**S-formylglutathione hydrolase (NCU00173), Neurospora crassa [Q7RXB4]**

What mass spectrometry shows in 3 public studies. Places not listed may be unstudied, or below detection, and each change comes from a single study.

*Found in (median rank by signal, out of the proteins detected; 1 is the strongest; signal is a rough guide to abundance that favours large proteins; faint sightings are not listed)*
- conidia [no. 560 of 3600 (1 study)]
- mycelium [no. 560 of 3600 (1 study)]
- cultured cells [no. 990 of 3200 (2 studies, 840 to 1100)]